Beta-catenin co-immunoprecipitation from mouse BCR-ABL1-transformed pre-B leukemia cells

Mouse bone marrow pre-B cells were transformed with the BCR-ABL1 oncogene and carried a beta-catenin allele in which exon 3 is flanked by loxP sites. Cre removes this exon, which holds the sites that GSK3β and CK1α phosphorylate to mark beta-catenin for proteasomal degradation, so the protein builds up. This normally stays very low in B-lineage cells. Beta-catenin was immunoprecipitated with a specific antibody and compared with an isotype-matched control antibody to find proteins bound to it.

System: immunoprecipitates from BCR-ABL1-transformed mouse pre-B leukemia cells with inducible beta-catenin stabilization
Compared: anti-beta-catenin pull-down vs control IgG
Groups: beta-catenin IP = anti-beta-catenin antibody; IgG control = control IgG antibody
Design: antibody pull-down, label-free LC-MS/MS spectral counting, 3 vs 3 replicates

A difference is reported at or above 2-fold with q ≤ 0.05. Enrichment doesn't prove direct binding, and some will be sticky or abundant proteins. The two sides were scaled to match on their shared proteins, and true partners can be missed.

Of 549 proteins compared, 30 were enriched.

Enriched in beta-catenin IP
Pyhin1 (Pyrin and HIN domain-containing protein 1): 16-fold; Rbbp4 (Histone-binding protein RBBP4): 10-fold; Hspa8 (Heat shock cognate 71 kDa protein): 3.5-fold; Tmpo (Lamina-associated polypeptide 2, isoforms alpha/zeta): 2.9-fold.

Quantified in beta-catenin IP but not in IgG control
Apc (Adenomatous polyposis coli protein): 3/3 replicates; Ctnnb1 (Catenin beta-1): 3/3 replicates; Cux1 (Homeobox protein cut-like 1): 3/3 replicates; Ctnna1 (Catenin alpha-1): 3/3 replicates; Mndal (Myeloid cell nuclear differentiation antigen-like protein): 3/3 replicates; Mta2 (Metastasis-associated protein MTA2): 3/3 replicates; Chd4 (Chromodomain-helicase-DNA-binding protein 4): 3/3 replicates; Axin1 (Axin-1): 3/3 replicates; Ikzf1 (DNA-binding protein Ikaros): 3/3 replicates; Rpa1 (Replication protein A 70 kDa DNA-binding subunit): 3/3 replicates; Lef1 (Lymphoid enhancer-binding factor 1): 3/3 replicates; Ssbp1 (Single-stranded DNA-binding protein, mitochondrial): 3/3 replicates.
Runx1 (Runt-related transcription factor 1): 3/3 replicates; Vrk3 (Serine/threonine-protein kinase VRK3): 3/3 replicates; Ikzf3 (Zinc finger protein Aiolos): 3/3 replicates; Bcl11a (BCL11 transcription factor A): 3/3 replicates; Bag2 (BAG family molecular chaperone regulator 2): 3/3 replicates; Gatad2b (Transcriptional repressor p66-beta): 3/3 replicates; Gsk3b (Glycogen synthase kinase-3 beta): 3/3 replicates; Hmbox1 (Homeobox-containing protein 1): 3/3 replicates; Gatad2a (Transcriptional repressor p66 alpha): 3/3 replicates; Mbd3 (Methyl-CpG-binding domain protein 3): 3/3 replicates; Bag5 (BAG family molecular chaperone regulator 5): 3/3 replicates; Cbfb (Core-binding factor subunit beta): 3/3 replicates.
Dlg1 (Disks large homolog 1): 3/3 replicates; Trps1 (Zinc finger transcription factor Trps1): 3/3 replicates.

Beyond beta-catenin itself, the enriched proteins include the destruction-complex scaffolds Apc and Axin1, alpha-catenin (Ctnna1), and the TCF/LEF transcription factor Lef1. Also enriched are the lymphoid transcription factor Ikaros (Ikzf1) and the NuRD chromatin-remodelling subunits Chd4, Mta2 and Rbbp4, which fits a beta-catenin–Ikaros repressive complex in these cells. Enrichment over control antibody indicates co-purification, not abundance or direct binding, and the chaperone Hspa8 is a frequent background binder in such pull-downs.